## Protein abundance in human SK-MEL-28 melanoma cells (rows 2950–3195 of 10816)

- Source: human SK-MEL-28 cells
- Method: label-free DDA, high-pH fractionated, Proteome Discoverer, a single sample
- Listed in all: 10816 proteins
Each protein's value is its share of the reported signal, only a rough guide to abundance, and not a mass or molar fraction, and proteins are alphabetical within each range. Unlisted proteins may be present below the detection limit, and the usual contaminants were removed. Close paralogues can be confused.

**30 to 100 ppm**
- AAR2, Protein AAR2 homolog
- AASDHPPT, L-aminoadipate-semialdehyde dehydrogenase-phosphopantetheinyl transferase
- ABCB6, ATP-binding cassette sub-family B member 6
- ACSS2, Acetyl-coenzyme A synthetase, cytoplasmic
- ADGRG1, Adhesion G-protein coupled receptor G1
- ADK, Adenosine kinase
- AFTPH, Aftiphilin
- AIDA, Axin interactor, dorsalization-associated protein
- ALG5, Dolichyl-phosphate beta-glucosyltransferase
- ANKZF1, tRNA endonuclease ANKZF1
- AP1M1, AP-1 complex subunit mu-1
- ARFGEF1, Brefeldin A-inhibited guanine nucleotide-exchange protein 1
- ARHGAP31, Rho GTPase-activating protein 31
- ARIH1, E3 ubiquitin-protein ligase ARIH1
- ARL6IP1, ADP-ribosylation factor-like protein 6-interacting protein 1
- ARMC8, Armadillo repeat-containing protein 8
- ARSA, Arylsulfatase A
- ATG16L1, Autophagy-related protein 16-1
- ATG9A, Autophagy-related protein 9A
- BABAM1, BRISC and BRCA1-A complex member 1
- BANF1, Barrier-to-autointegration factor
- BAZ1A, Bromodomain adjacent to zinc finger domain protein 1A
- C5orf22, UPF0489 protein C5orf22
- CAMK4, Calcium/calmodulin-dependent protein kinase type IV
- CAMSAP2, Calmodulin-regulated spectrin-associated protein 2
- CAVIN3, Caveolae-associated protein 3
- CCDC134, Coiled-coil domain-containing protein 134
- CELF2, CUGBP Elav-like family member 2
- CENPB, Major centromere autoantigen B
- CHD3, Chromodomain-helicase-DNA-binding protein 3
- CNOT3, CCR4-NOT transcription complex subunit 3
- CNOT9, CCR4-NOT transcription complex subunit 9
- COPS7A, COP9 signalosome complex subunit 7a
- CPT1A, Carnitine O-palmitoyltransferase 1, liver isoform
- CRACD, Capping protein-inhibiting regulator of actin dynamics
- CRELD2, Protein disulfide isomerase CRELD2
- CRYBG3, Very large A-kinase anchor protein
- CSTF3, Cleavage stimulation factor subunit 3
- CTCF, Transcriptional repressor CTCF
- CTSL, Procathepsin L
- DAD1, Dolichyl-diphosphooligosaccharide--protein glycosyltransferase subunit DAD1
- DBR1, Lariat debranching enzyme
- DCTN3, Dynactin subunit 3
- DENND11, DENN domain-containing protein 11
- DHFR, Dihydrofolate reductase
- DHX57, Putative ATP-dependent RNA helicase DHX57
- DMAP1, DNA methyltransferase 1-associated protein 1
- DNAJC1, DnaJ homolog subfamily C member 1
- DNAJC5, DnaJ homolog subfamily C member 5
- DPP7, Dipeptidyl peptidase 2
- DSCC1, Sister chromatid cohesion protein DCC1
- EEF2K, Eukaryotic elongation factor 2 kinase
- EEFSEC, Selenocysteine-specific elongation factor
- EIPR1, EARP and GARP complex-interacting protein 1
- ENOPH1, Enolase-phosphatase E1
- EPB41L1, Band 4.1-like protein 1
- EPG5, Ectopic P granules protein 5 homolog
- ERAL1, GTPase Era, mitochondrial
- ERGIC2, Endoplasmic reticulum-Golgi intermediate compartment protein 2
- EXOSC8, Exosome complex component RRP43
- FADS2, Acyl-CoA 6-desaturase
- FAHD2A, Oxaloacetate tautomerase FAHD2A, mitochondrial
- FBXO7, F-box only protein 7
- FECH, Ferrochelatase, mitochondrial
- FKBP7, Peptidyl-prolyl cis-trans isomerase FKBP7
- FNBP1L, Formin-binding protein 1-like
- FOXK1, Forkhead box protein K1
- FRYL, Protein furry homolog-like
- FTH1, Ferritin heavy chain
- GAK, Cyclin-G-associated kinase
- GIT2, ARF GTPase-activating protein GIT2
- GNL3L, Guanine nucleotide-binding protein-like 3-like protein
- GNPNAT1, Glucosamine 6-phosphate N-acetyltransferase
- GNPTAB, N-acetylglucosamine-1-phosphotransferase subunits alpha/beta
- GOSR1, Golgi SNAP receptor complex member 1
- GPAT3, Glycerol-3-phosphate acyltransferase 3
- GPATCH11, G patch domain-containing protein 11
- GPATCH4, G patch domain-containing protein 4
- GPR143, G-protein coupled receptor 143
- GTF3C3, General transcription factor 3C polypeptide 3
- H6PD, GDH/6PGL endoplasmic bifunctional protein
- HECTD3, E3 ubiquitin-protein ligase HECTD3
- HIP1, Huntingtin-interacting protein 1
- HMGA2, High mobility group protein HMGI-C
- HS1BP3, HCLS1-binding protein 3
- IGF2BP1, Insulin-like growth factor 2 mRNA-binding protein 1
- IKBKG, NF-kappa-B essential modulator
- INPP4B, Inositol polyphosphate 4-phosphatase type II
- INTS14, Integrator complex subunit 14
- INTS4, Integrator complex subunit 4
- ISG20, Interferon-stimulated gene 20 kDa protein
- KEAP1, Kelch-like ECH-associated protein 1
- KIF20A, Kinesin-like protein KIF20A
- KIF21A, Kinesin-like protein KIF21A
- KIF3A, Kinesin-like protein KIF3A
- KRAS, GTPase KRas
- KTI12, Protein KTI12 homolog
- LCLAT1, Lysocardiolipin acyltransferase 1
- LEO1, RNA polymerase-associated protein LEO1
- LGALS4, Galectin-4
- LIMS1, LIM and senescent cell antigen-like-containing domain protein 1
- LMCD1, LIM and cysteine-rich domains protein 1
- LNPEP, Leucyl-cystinyl aminopeptidase
- LPCAT1, Lysophosphatidylcholine acyltransferase 1
- LRRFIP2, Leucine-rich repeat flightless-interacting protein 2
- LSM12, Protein LSM12
- LSM14B, Protein LSM14 homolog B
- LTN1, E3 ubiquitin-protein ligase listerin
- MAN2A1, Alpha-mannosidase 2
- MAP3K20, Mitogen-activated protein kinase kinase kinase 20
- MCC, Colorectal mutant cancer protein
- MFN1, Mitofusin-1
- MICOS13, MICOS complex subunit MIC13
- MINK1, Misshapen-like kinase 1
- MIX23, Protein MIX23
- MORC3, MORC family CW-type zinc finger protein 3
- MREG, Melanoregulin
- MRI1, Methylthioribose-1-phosphate isomerase
- MRPL28, Large ribosomal subunit protein bL28m
- MRPL43, Large ribosomal subunit protein mL43
- MRPL48, Large ribosomal subunit protein mL48
- MRPL58, Large ribosomal subunit protein mL62
- MRPS2, Small ribosomal subunit protein uS2m
- MRPS23, Small ribosomal subunit protein mS23
- MRPS25, Small ribosomal subunit protein mS25
- MRPS30, Large ribosomal subunit protein mL65
- MTCL1, Microtubule cross-linking factor 1
- MTIF2, Translation initiation factor IF-2, mitochondrial
- MTRR, Methionine synthase reductase
- NAA35, N-alpha-acetyltransferase 35, NatC auxiliary subunit
- NBN, Nibrin
- NCKIPSD, NCK-interacting protein with SH3 domain
- NCOA7, Nuclear receptor coactivator 7
- NDE1, Nuclear distribution protein nudE homolog 1
- NDRG1, Protein NDRG1
- NDUFAF4, NADH dehydrogenase [ubiquinone] 1 alpha subcomplex assembly factor 4
- NDUFB4, NADH dehydrogenase [ubiquinone] 1 beta subcomplex subunit 4
- NDUFB8, NADH dehydrogenase [ubiquinone] 1 beta subcomplex subunit 8, mitochondrial
- NDUFS5, NADH dehydrogenase [ubiquinone] iron-sulfur protein 5
- NELFCD, Negative elongation factor C/D
- NELFE, Negative elongation factor E
- NENF, Neudesin
- NEU1, Sialidase-1
- NFATC2IP, NFATC2-interacting protein
- NGDN, Neuroguidin
- NIT1, Deaminated glutathione amidase
- NOL8, Nucleolar protein 8
- NRG1, Pro-neuregulin-1, membrane-bound isoform
- NTHL1, Endonuclease III-like protein 1
- NUDT1, Oxidized purine nucleoside triphosphate hydrolase
- NUDT9, ADP-ribose pyrophosphatase, mitochondrial
- NUP37, Nucleoporin Nup37
- NUP58, Nucleoporin p58/p45
- NVL, Nuclear valosin-containing protein-like
- ORC2, Origin recognition complex subunit 2
- OTUD7B, OTU domain-containing protein 7B
- PAPSS2, Bifunctional 3'-phosphoadenosine 5'-phosphosulfate synthase 2
- PATL1, Protein PAT1 homolog 1
- PDCL3, Phosducin-like protein 3
- PDPR, Pyruvate dehydrogenase phosphatase regulatory subunit, mitochondrial
- PHACTR4, Phosphatase and actin regulator 4
- PHAX, Phosphorylated adapter RNA export protein
- PIP4K2A, Phosphatidylinositol 5-phosphate 4-kinase type-2 alpha
- POFUT2, GDP-fucose protein O-fucosyltransferase 2
- POGZ, Pogo transposable element with ZNF domain
- POLR1F, DNA-directed RNA polymerase I subunit RPA43
- POLR3B, DNA-directed RNA polymerase III subunit RPC2
- PPFIBP2, Liprin-beta-2
- PPP1R12C, Protein phosphatase 1 regulatory subunit 12C
- PPP1R9B, Neurabin-2
- PPP3CC, Serine/threonine-protein phosphatase 2B catalytic subunit gamma isoform
- PRMT3, Protein arginine N-methyltransferase 3
- PRPF38B, Pre-mRNA-splicing factor 38B
- PRPSAP2, Phosphoribosyl pyrophosphate synthase-associated protein 2
- PTRH2, Peptidyl-tRNA hydrolase 2, mitochondrial
- PYM1, Partner of Y14 and mago
- RAB10, Ras-related protein Rab-10
- RAB35, Ras-related protein Rab-35
- RABGEF1, Rab5 GDP/GTP exchange factor
- RASAL2, Ras GTPase-activating protein nGAP
- RBIS, Ribosomal biogenesis factor
- RELA, Transcription factor p65
- REXO4, RNA exonuclease 4
- RMDN3, Regulator of microtubule dynamics protein 3
- RPF1, Ribosome production factor 1
- RPLP1, Large ribosomal subunit protein P1
- RPP30, Ribonuclease P protein subunit p30
- SAP18, Histone deacetylase complex subunit SAP18
- SCAF4, SR-related and CTD-associated factor 4
- SCCPDH, Saccharopine dehydrogenase-like oxidoreductase
- SERF2, Small EDRK-rich factor 2
- SH3GLB2, Endophilin-B2
- SLC20A1, Sodium-dependent phosphate transporter 1
- SLC30A5, Proton-coupled zinc antiporter SLC30A5
- SLU7, Pre-mRNA-splicing factor SLU7
- SMARCB1, SWI/SNF-related matrix-associated actin-dependent regulator of chromatin subfamily B member 1
- SMNDC1, Survival of motor neuron-related-splicing factor 30
- SMTN, Smoothelin
- SNTB1, Beta-1-syntrophin
- SPAST, Spastin
- SPRY4, Protein sprouty homolog 4
- SPTLC1, Serine palmitoyltransferase 1
- SRC, Proto-oncogene tyrosine-protein kinase Src
- SRPK2, SRSF protein kinase 2
- SSR3, Translocon-associated protein subunit gamma
- STAT2, Signal transducer and activator of transcription 2
- STX5, Syntaxin-5
- SYDE1, Rho GTPase-activating protein SYDE1
- SYNJ2, Synaptojanin-2
- TAB1, TGF-beta-activated kinase 1 and MAP3K7-binding protein 1
- TACC2, Transforming acidic coiled-coil-containing protein 2
- TBC1D10B, TBC1 domain family member 10B
- TBCC, Tubulin-specific chaperone C
- TCF25, Ribosome quality control complex subunit TCF25
- TFB2M, Dimethyladenosine transferase 2, mitochondrial
- THEM4, Acyl-coenzyme A thioesterase THEM4
- THOC6, THO complex subunit 6
- TIMM23B, Mitochondrial import inner membrane translocase subunit Tim23B
- TLN2, Talin-2
- TMX2, Thioredoxin-related transmembrane protein 2
- TMX3, Protein disulfide-isomerase TMX3
- TNPO2, Transportin-2
- TNRC6B, Trinucleotide repeat-containing gene 6B protein
- TNS3, Tensin-3
- TOPBP1, DNA topoisomerase 2-binding protein 1
- TRAPPC8, Trafficking protein particle complex subunit 8
- TST, Thiosulfate sulfurtransferase
- TUBGCP3, Gamma-tubulin complex component 3
- UBA5, Ubiquitin-like modifier-activating enzyme 5
- UBE2J1, Ubiquitin-conjugating enzyme E2 J1
- UBE2T, Ubiquitin-conjugating enzyme E2 T
- UBE4A, Ubiquitin conjugation factor E4 A
- UBR1, E3 ubiquitin-protein ligase UBR1
- UBR2, E3 ubiquitin-protein ligase UBR2
- UBXN1, UBX domain-containing protein 1
- USE1, Vesicle transport protein USE1
- VAMP8, Vesicle-associated membrane protein 8
- VARS2, Valine--tRNA ligase, mitochondrial
- VIRMA, Protein virilizer homolog
- VPS51, Vacuolar protein sorting-associated protein 51 homolog
- WASL, Actin nucleation-promoting factor WASL
- WDR13, WD repeat-containing protein 13
- XYLB, Xylulose kinase
- YTHDC1, YTH domain-containing protein 1
- ZHX2, Zinc fingers and homeoboxes protein 2
- ZZEF1, Zinc finger ZZ-type and EF-hand domain-containing protein 1